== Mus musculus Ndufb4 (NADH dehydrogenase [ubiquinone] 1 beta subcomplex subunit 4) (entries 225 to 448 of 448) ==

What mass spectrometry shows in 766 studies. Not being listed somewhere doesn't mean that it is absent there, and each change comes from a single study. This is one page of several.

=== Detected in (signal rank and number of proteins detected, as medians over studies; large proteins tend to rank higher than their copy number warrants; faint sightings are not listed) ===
  reticulocytes — #1400 of 2500 (1 study)
  forepaw — #1700 of 3500 (1 study)
  preMegE bone marrow progenitors — #1800 of 4200 (1 study)
  hippocampal slice culture — #1200 of 1700 (1 study)
  dorsal root ganglion macrophages — #1200 of 1900 (1 study)
  blastocyst — #1900 of 4400 (3 studies, 1100 to 2300)
  preosteoclasts — #2200 of 5600 (1 study)
  macrophages — #2200 of 5500 (2 studies, 1600 to 2800)
  pancreatic cancer organoids — #2100 of 5100 (1 study)
  induced regulatory T cells — #1800 of 3800 (1 study)
  cardiac endothelial cells — #1400 of 2100 (1 study)
  cytotoxic T cells — #2500 of 6600 (5 studies, 2100 to 3500)
  AML12 cells — #2300 of 5600 (2 studies, 1800 to 2700)
  pulmonary artery smooth muscle cells — #1400 of 2200 (1 study)
  posterior presomitic mesoderm — #2600 of 7400 (1 study)
  pericytes — #2200 of 5000 (1 study)
  anterior presomitic mesoderm — #2700 of 7500 (1 study)
  Hoxb8-derived neutrophils — #2000 of 3900 (1 study)
  somites — #2800 of 7500 (1 study)
  T cells — #2500 of 6100 (3 studies, 2400 to 3100)
  peritoneal exudate cells — #2200 of 4700 (1 study)
  full-grown oocytes — #2000 of 3800 (2 studies, 1800 to 2100)
  mini-oocytes — #2500 of 6000 (1 study)
  bEnd.3 cells — #2400 of 5300 (2 studies, 2200 to 2600)
  activated B cells — #2900 of 7800 (2 studies, 2400 to 3400)
  mesangial cells — #2000 of 3500 (1 study)
  spinal cord stem cell cultures — #2400 of 4900 (1 study)
  lung adenocarcinoma cells — #2600 of 5500 (1 study)
  fibroblasts — #2800 of 6400 (2 studies, 2200 to 3300)
  embryonic stem cells — #2400 of 5000 (21 studies, middle half 1800 to 2900)
  Pfa1 cells — #2300 of 4100 (1 study)
  activated splenocytes — #2500 of 5000 (1 study)
  podocytes — #2100 of 3500 (1 study)
  AML cells — #2700 of 5600 (1 study)
  spermatocytes — #3000 of 7000 (1 study)
  glomerular endothelial cells — #2300 of 4000 (1 study)
  spleen T cells — #2100 of 3300 (1 study)
  peritoneal mast cells — #2500 of 4700 (1 study)
  mIMCD-3 cells — #2600 of 5100 (2 studies, 2100 to 3100)
  T-cell blasts — #2400 of 4100 (1 study)
  Th17 cells — #2500 of 4600 (2 studies, 1300 to 3800)
  iKras PDAC cells — #2700 of 5100 (1 study)
  skin fibroblasts — #2800 of 5400 (1 study)
  lung fibroblasts — #3200 of 7100 (1 study)
  Ba/F3 cells — #2800 of 5300 (2 studies, 2700 to 2900)
  IMG microglial cells — #3400 of 7700 (2 studies, 3200 to 3700)
  gastruloids — #2800 of 5000 (1 study)
  head — #3000 of 5800 (1 study)
  MutuDC cells — #3200 of 6400 (1 study)
  retinal progenitor cells — #2900 of 4700 (1 study)
  lymph node T cells — #3500 of 7000 (1 study)
  CLU177 cells — #2700 of 4100 (1 study)
  B16-F10 cells — #3700 of 7400 (1 study)
  liver endothelial cells — #2800 of 4100 (1 study)
  kidney medullary cells — #2900 of 4200 (1 study)
  cortical neurons (Mus musculus with West Nile virus) — #3100 of 4800 (1 study)
  Hepa 1-6 cells — #4100 of 7800 (1 study)
  spinal cord neural stem cells — #3600 of 5400 (1 study)
  paw skin — #4100 of 6900 (2 studies, 3600 to 4500)
  LLC cells — #3800 of 5500 (1 study)
  NIH-3T3 cells — #4300 of 6800 (1 study)

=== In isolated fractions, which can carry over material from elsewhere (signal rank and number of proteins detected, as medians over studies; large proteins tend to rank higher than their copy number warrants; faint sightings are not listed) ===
  striatum, synaptic membranes — #130 of 2700 (2 studies, 120 to 130)
  prefrontal cortex, synaptic membranes — #140 of 3100 (1 study)
  heart, mitochondria — #88 of 890 (16 studies, middle half 47 to 130)
  kidney, nuclear extract — #260 of 7200 (1 study)
  kidney tubular epithelial cells, mitochondria — #120 of 1400 (1 study)
  heart, membranes — #220 of 3800 (2 studies, 130 to 310)
  striatum, synaptic mitochondria — #120 of 1000 (1 study)
  cerebellum, synaptic membranes — #220 of 3000 (1 study)
  cerebral cortex, synaptosomes — #370 of 8100 (1 study)
  heart, decellularized extracellular matrix — #230 of 2600 (1 study)
  skeletal muscle, mitochondria — #120 of 680 (2 studies, 84 to 150)
  brain, mitochondria — #240 of 2400 (3 studies, 100 to 350)
  cortical neuron soma, soma — #380 of 5800 (1 study)
  brown adipocytes, mitochondria — #290 of 3200 (1 study)
  brain, myelin — #200 of 1600 (1 study)
  brown adipose tissue, mitochondria — #170 of 1100 (7 studies, 100 to 420)
  inferior colliculus, synaptosome-enriched P2 fraction — #360 of 4700 (1 study)
  heart, integral membranes — #180 of 1100 (1 study)
  hippocampus, synaptic membranes — #300 of 2900 (1 study)
  skeletal muscle, soluble fraction — #310 of 3100 (1 study)
  kidney, mitochondria — #210 of 1100 (2 studies, 140 to 280)
  synaptosomes — #300 of 2300 (2 studies, 160 to 440)
  hippocampus, autophagic vesicles — #280 of 1800 (1 study)
  hippocampus, synaptosomes — #380 of 3100 (5 studies, 330 to 720)
  frontal cortex, synaptosomes — #380 of 3000 (1 study)
  liver, nuclear extract — #570 of 6500 (1 study)
  sciatic nerve, myelin — #240 of 1000 (1 study)
  neocortex, polysomes — #340 of 2000 (1 study)
  striatum, synaptosomes — #680 of 7800 (1 study)
  cortical neuron neurites, neurites — #540 of 4500 (1 study)
  brain and spinal cord, myelin — #530 of 4400 (1 study)
  liver, membranes — #480 of 3500 (1 study)
  embryonic stem cells, nucleus — #670 of 6700 (1 study)
  adipocytes, extracellular vesicles — #350 of 1800 (1 study)
  intestinal organoids, mitochondria — #430 of 2700 (1 study)
  liver, mitochondria — #350 of 1600 (7 studies, 180 to 550)
  GT1-7 cells, light organelle pellet — #570 of 3500 (1 study)
  retina, membranes — #520 of 2600 (2 studies, 330 to 720)
  skeletal muscle, insoluble fraction — #440 of 1800 (1 study)
  GT1-7 cells, mitochondria — #690 of 3400 (1 study)
  bone marrow, membranes — #1100 of 8500 (1 study)
  hippocampus, P2 membrane fraction — #670 of 2900 (1 study)
  kidney, extracted fraction — #600 of 2300 (1 study)
  lung, nuclear extract — #1100 of 7400 (1 study)
  striatum synaptosomes, synaptosomes — #680 of 2500 (1 study)
  liver, cytoplasm — #1100 of 6600 (1 study)
  gastrocnemius muscle, soluble fraction — #940 of 4300 (1 study)
  brain, synaptoneurosomes — #940 of 4300 (1 study)
  spinal cord, insoluble fraction — #930 of 3800 (1 study)
  mesothelial cells, membranes — #1300 of 6000 (1 study)
  embryonic fibroblasts, membranes — #1100 of 3700 (1 study)
  hepatic stellate cells, membranes — #1100 of 3900 (1 study)
  cerebral cortex, synaptoneurosomes — #1400 of 5500 (2 studies, 370 to 2400)
  cerebral cortex, cytosol — #1800 of 8200 (1 study)
  brain microvessels, microvascular fragments — #2100 of 9100 (1 study)

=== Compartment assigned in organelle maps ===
  mitochondrion — cortical neurons, primary neurons, liver, E14TG2a cells

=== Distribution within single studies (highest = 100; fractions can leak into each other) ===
  heart mitochondria 100, kidney mitochondria 31, brown adipose tissue mitochondria 30, liver mitochondria 25
  intestinal smooth muscle 100, intestinal villus 36, intestinal crypt (Paneth cell-enriched) 16
  kidney 100, lung 19, spleen 2, thymus 2
  skeletal muscle 100, muscle-tendon junction 84, tendon 48
  heart 100, brain 33, skeletal muscle 27, kidney 20, down to lung 4
  dorsal spinal cord 100, sciatic nerve 37, dorsal root ganglion 34, paw skin 11
  retina 100, cone photoreceptors 70, rod photoreceptors 24
  fractions of 4T1 cells: 2800 g pellet 100, blebbisomes 100, motile vesicles 97, large extracellular vesicles 21, down to small extracellular vesicles 1

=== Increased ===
  mTOR inhibitor (5 days) vs normal E4.5, in single pre-implantation mouse embryos: 1.7x (n=4)
  4 weeks vs 1 week of age, in brain of C57BL/6J mice: 2.5x (n=9)
  12 weeks high-fat diet vs chow diet, in wild type, in brown adipose tissue of mice: 1.6x (n=4)
  Zbed6 knockout vs wild type, in C2C12 mouse myoblast cells: 2.9x
  CD3/CD28 activation for 24 h vs non-stimulated, empty vector, in primary CD4+ T cells from mice transduced with an empty vector: 1.5x (n=4)
  CYLD-deficient vs wild-type, day 3 of reprogramming, in mouse embryonic fibroblasts and early iPSC colonies during reprogramming with Yamanaka factors: 2.8x (n=3)
  CYLD-deficient vs wild-type, day 4 of reprogramming, in mouse embryonic fibroblasts and early iPSC colonies during reprogramming with Yamanaka factors: 2.3x (n=3)
  CHIR99021 only (PD0325901 withdrawn) for 1 day vs 2iL, in mouse E14Tg2a embryonic stem cells: 1.8x (n=3)
  Foxn1 overexpression vs GFP control, both in hypoxia, in cultured mouse keratinocytes co-cultured with dermal fibroblasts: 1.5x
  4 weeks vs 1 week of age, in kidney of C57BL/6J mice: 2.9x (n=10)
  NPLC0393 vs no NPLC0393, both with CCl4, in liver of male C57BL/6 mice: 1.3x (n=3)
  HCC recurrence vs no recurrence, in distant normal liver tissue of mice with hepatocellular carcinoma: 1.8x (n=7)
  24 h 2D culture of primary hepatocytes vs whole liver, in primary hepatocytes isolated from liver of adult male C57BL/6NTac mice and 2D-cultured vs liver of adult male C57BL/6NTac mice: 1.7x (n=8)
  cold (5 °C) vs thermoneutral (30 °C), 3 weeks, in subcutaneous white adipose tissue of male C57BL/6J mice: 4.1x (n=5)
  exercise training vs sedentary, in triceps muscle of mice: 1.5x (n=5)
  5% protein vs 20% protein diet, both high-carbohydrate, wild type, in white adipose tissue of mice: 2.3x (n=4)

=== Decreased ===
  Lactobacillus reuteri lysate vs untreated, day 8 of differentiation, in 3T3-L1 adipocytes differentiated in culture: 1.6x (n=4)
  obese vs lean mice, ultracentrifugation-isolated AdEVs, in adipocyte-derived extracellular vesicles from epididymal white adipose tissue of male C57BL/6J mice, isolated by ultracentrifugation: 1.8x (n=4)
  LPS + IL-4 stimulation vs naive, in primary B cells from mouse lymph nodes, activated in culture: 1.8x (n=3)
  activated vs naive, in primary B cells from mouse lymph nodes: 1.7x (n=3)
  TLR9 ligand added vs none, in wild-type B cells stimulated with anti-IgM and anti-CD40, in splenic CD23+ B cells from mice, purified and stimulated in vitro: 1.6x (n=4)
  TLR9 ligand added vs none, in Rock1 knockout B cells stimulated with anti-IgM and anti-CD40, in splenic CD23+ B cells from mice, purified and stimulated in vitro: 1.5x (n=4)
  anti-CD40 (40 h) vs naive, in B cells purified from lymph nodes of adult C57BL/6 mice: 1.8x (n=3)
  anti-CD40 + IL-4 (40 h) vs naive, in B cells purified from lymph nodes of adult C57BL/6 mice: 2x (n=3)
  anti-IgM (40 h) vs naive, in B cells purified from lymph nodes of adult C57BL/6 mice: 2x (n=3)
  anti-IgM + anti-CD40 (40 h) vs naive, in B cells purified from lymph nodes of adult C57BL/6 mice: 2.3x (n=3); this study has 2 more such comparisons
  cold (6 °C) for 3 days vs thermoneutrality (30 °C), in crude mitochondrial fraction from brown adipose tissue of adult mice: 2.1x (n=3)
  cold (6 °C) for 7 days vs thermoneutrality (30 °C), in crude mitochondrial fraction from brown adipose tissue of adult mice: 2.7x (n=3)
  germline Ucp1 knockout vs wild type, in brown adipose tissue of adult mice: 2.1x (n=8)
  sorafenib vs DMSO, in C2C12 mouse myotubes: 1.9x (n=3)
  Citrobacter rodentium infection (14 days) vs uninfected, in epithelial Dhps-deleted mice, in isolated colonic epithelial cells of mice: 1.9x (n=3)
  epithelial Dhps deletion vs floxed control, both infected with Citrobacter rodentium, in isolated colonic epithelial cells of mice: 1.5x (n=3)
  wild-type C. rodentium-attached cells (6 dpi) vs uninfected, in EpCAM+ colonic epithelial cells sorted from distal colon of C57BL/6 mice: 1.7x (n=3)
  CRM12 C. rodentium-attached cells (6 dpi) vs uninfected, in EpCAM+ colonic epithelial cells sorted from distal colon of C57BL/6 mice: 1.5x (n=3)
  Usp30 knockout vs wild type, IL-2 maintained, in in vitro activated cytotoxic T lymphocytes from mouse, maintained in IL-2: 4x (n=4)
  Usp30 knockout vs wild type, both restimulated with anti-CD3 for 4.5 h, in in vitro activated cytotoxic T lymphocytes from mouse, maintained in IL-2: 3.8x (n=4)
  Usp30 knockout vs wild type, both restimulated with anti-CD3 for 4.5 h plus cycloheximide, in in vitro activated cytotoxic T lymphocytes from mouse, maintained in IL-2: 3.8x (n=4)
  day 3 vs day 0 of reprogramming, wild-type, in mouse embryonic fibroblasts and early iPSC colonies during reprogramming with Yamanaka factors: 4.5x (n=3)
  day 3 vs day 0 of reprogramming, CYLD-deficient, in mouse embryonic fibroblasts and early iPSC colonies during reprogramming with Yamanaka factors: 2.1x (n=3)
  8 weeks high-fat diet vs 8 weeks regular chow, in epididymal visceral white adipose tissue of mice: 4.2x (n=5)
  4 weeks high-fat diet then 4 weeks chow vs 8 weeks regular chow, in epididymal visceral white adipose tissue of mice: 1.9x (n=5)
  Clpp knockout vs wild type, in heart mitochondria isolated from 17-week-old mice: 1.8x (n=3)
  Ssbp1 knockout vs control, in ultrapure mitochondria isolated from hearts of 11-week-old mice: 6.3x (n=5)
  Ssbp1 knockout vs control, in ultrapure mitochondria isolated from hearts of 17-week-old mice: 13x (n=5)
  heterozygous Chchd10 mutant knock-in vs wild type, in heart tissue of mice: 2.8x (n=4)
  Polrmt knockout vs control, in Percoll-purified mitochondria from hearts of mice: 4.4x (n=9)
  Tfam knockout vs control, in Percoll-purified mitochondria from hearts of mice: 7.4x (n=2)
  Mterf4 knockout vs control, in Percoll-purified mitochondria from hearts of mice: 15x (n=4)
  Lrpprc knockout vs control, in Percoll-purified mitochondria from hearts of mice: 2.1x (n=3); this study has 2 more such comparisons
  Barth syndrome model vs wild type, both given solvent, in heart tissue of mice: 2x (n=3)
  Taz knockout vs wild type, both on regular chow, in heart of mice fed regular chow or nicotinamide riboside chow: 3x (n=6)
  Rbm20 P635L knock-in vs wild type, in NP-40 soluble fraction of left ventricles of 14-17 week old mice: 1.5x (n=6)
  Rbm20 R636Q knock-in vs wild type, in NP-40 soluble fraction of left ventricles of 14-17 week old mice: 1.6x (n=6)
  cardiomyocyte Rhot1/2 knockout vs control, at 4 weeks of age, in left ventricular heart tissue of mice with cardiomyocyte-selective Rhot1/2 deletion or controls: 1.5x (n=6)
  Stard7 intestinal epithelial knockout vs Stard7 floxed control, in Apc+/Min mice, in intestinal crypts from 100-day-old Apc+/Min mice: 1.8x (n=5)
  wild-type Citrobacter rodentium infection vs uninfected, in intestinal epithelial cells isolated from the colon of mice: 1.5x (n=2)
  unilateral ureteral obstruction vs sham operation, in kidney of adult mice: 3.4x (n=5)
  DEN-induced tumor vs nontumor tissue of DEN-treated mice, in mitochondria isolated from liver of adult C3H/HeJ mice: 1.9x (n=9)
  IMT vs vehicle, both on a chow diet, in liver tissue of adult male C57BL/6N mice on a chow diet: 2.6x (n=3)
  IMT vs vehicle, both on a high-fat diet, in liver tissue of adult male C57BL/6N mice on a high-fat diet: 2.8x (n=3)
  IMT vs vehicle, both on a chow diet, in ultrapure mitochondria isolated from liver of adult male C57BL/6N mice on a chow diet: 2.5x (n=3)
  IMT vs vehicle, both on a high-fat diet, in ultrapure mitochondria isolated from liver of adult male C57BL/6N mice on a high-fat diet: 3.1x (n=3)
  high-fat diet alternating with ketogenic diet vs high-fat diet alone, in liver of adult male C57BL/6J mice: 1.6x (n=2)
  high-fat diet with ethanol in drinking water vs untreated, in peptidisc membrane protein library from liver of mice: 2.5x (n=3)
  hepatocyte-specific Atg7 knockout vs control, in cytoplasmic fraction of livers from 3-month-old C57BL/6 mice: 1.7x
  IgE and IL-4 vs untreated, in cultured primary mouse mast cells: 1.6x (n=4)
  IL-4 and IL-33 vs untreated, in cultured primary mouse mast cells: 1.6x (n=4)
  Mfn2 knockout vs control, at 8 weeks, in YFP-high sorted Purkinje neurons of mice: 1.7x (n=3)
  IFN-γ activation vs resting, in phagosomes isolated from RAW264.7 mouse macrophages: 2.9x (n=3)
  Pkp2 conditional knockout vs control, in right ventricle of mice: 1.9x (n=5)
  CAG-TFAM overexpression vs control, in skeletal muscle of C57BL/6N mice: 4.8x (n=4)
  homozygous R349P desmin knock-in vs wild type, type I fibers, in laser-microdissected type I fibers of soleus and tibialis anterior muscle from mice: 2.5x (n=3)
  PolgA mtDNA mutator vs wild type, both sedentary, in striatum of 30-week-old male mice: 1.3x (n=4)
  high-fat diet vs control diet, in visceral white adipose tissue of adult male C57BL/6 mice: 2.1x (n=6)

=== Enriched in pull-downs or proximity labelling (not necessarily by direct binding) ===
  FLAG-MTFP1 pull-down vs wild type control pull-down, in anti-FLAG pull-downs from hearts of adult mice: quantified only in FLAG-MTFP1 (n=4)

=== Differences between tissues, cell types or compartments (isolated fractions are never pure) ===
  MoVes vs small EVs, in extracellular vesicles from mouse 4T1 breast cancer cells: 140x higher (n=3)
  MoVes vs large EVs, in extracellular vesicles from mouse 4T1 breast cancer cells: 3.8x higher (n=3)
  MDVs vs parental mitochondria, PINK1 wild-type, in Mus musculus brain: 2.9x lower (n=3)
  dorsal spinal cord vs dorsal root ganglia, in Mus musculus: 2.9x higher (n=6)
  heart vs brown adipose tissue, in Mus musculus mitochondria: 3.4x higher (n=5)
  heart vs skeletal muscle mitochondria, fed, in Mus musculus mitochondria: 1.6x lower (n=5)
  heart vs skeletal muscle, in Mus musculus: 1.4x higher (n=4)
  crypt region (Paneth cell-enriched) vs smooth muscle, in laser-capture microdissected regions of mouse small intestine: 5x lower (n=3)
  kidney vs brain, in Mus musculus: 1.3x higher (n=2)
  kidney vs liver, ZT4, in Mus musculus nuclear extract: 2.1x higher (n=3)
  kidney vs liver, ZT7, in Mus musculus nuclear extract: 4.9x higher (n=3)
  Lgr5-high cells vs Lgr5-low cells, in Mus musculus: 1.5x lower (n=12)
  liver vs heart, in Mus musculus mitochondria: 3.9x lower (n=5)
  liver vs brain, in Mus musculus: 1.4x lower (n=2)
  lung vs kidney, in Mus musculus: 5.7x lower (n=3)
  lung vs liver, in Mus musculus membranes: 3.5x lower (n=3)
  lung vs liver, ZT7, in Mus musculus nuclear extract: 2.6x higher (n=3)
  lung vs liver, ZT10, in Mus musculus nuclear extract: 2.1x lower (n=3)
  pDC vs cDC2, in Mus musculus: 2.3x higher (n=4)
  outer nuclear layer vs photoreceptor segments, in control mice, in Mus musculus: 6.2x lower (n=6)
  right atrium vs right ventricle, in heart tissue of mice: 2.3x lower (n=3)
  CD8+ vs CD4+ T-cell blast lysate, in Mus musculus T-cell blasts: 2.2x lower (n=3)
  tendon vs central muscle, in soleus muscle of mice, dissected into parts: 2.1x lower (n=4)
  tendon vs muscle-tendon junction, in soleus muscle of mice, dissected into parts: 1.8x lower (n=4)